# Arabidopsis thaliana AT3g02480/F16B3_11 (ABR)

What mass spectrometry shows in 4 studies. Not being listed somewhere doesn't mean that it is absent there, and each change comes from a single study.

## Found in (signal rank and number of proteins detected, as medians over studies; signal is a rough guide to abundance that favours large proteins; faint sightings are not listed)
* seed [rank 2900 of 7800 (1 study)]

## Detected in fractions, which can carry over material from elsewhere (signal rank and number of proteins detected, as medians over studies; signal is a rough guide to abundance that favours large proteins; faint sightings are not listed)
* seed, monosomes [rank 580 of 5900 (1 study)]

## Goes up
* gnat7 knockout vs wild type, in rosette leaves of 7-week-old Arabidopsis thaliana Col-0 plants grown in short days: 2.9× (n=4)
* Cvi-0 vs Col-0, imbibed seeds, polysomal fraction, in seeds of Arabidopsis thaliana accession Cvi-0 vs seeds of Arabidopsis thaliana accession Col-0: 16× (n=3)
* lincomycin vs untreated, in Col-0, in 6-day-old Arabidopsis thaliana Col-0 seedlings: 4.2× (n=3)